**PF3D7_0722600 (U3 small nucleolar RNA-associated protein 7, putative) in Plasmodium falciparum**

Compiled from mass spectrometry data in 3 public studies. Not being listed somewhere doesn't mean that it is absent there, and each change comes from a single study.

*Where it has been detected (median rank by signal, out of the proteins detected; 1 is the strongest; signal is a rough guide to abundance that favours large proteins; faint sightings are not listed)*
cultured cells: #1400 of 3500 (1 study)
asexual blood stage (Plasmodium falciparum with Homo sapiens): #2100 of 5900 (1 study)
gametocytes: #1900 of 4300 (1 study)

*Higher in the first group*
GD1 knockout vs wild type, day 3 — Plasmodium falciparum gametocytes in cultured human red blood cells — 1.5x (n=5)
GD1 knockout vs wild type, day 5 — Plasmodium falciparum gametocytes in cultured human red blood cells — 1.6x (n=5)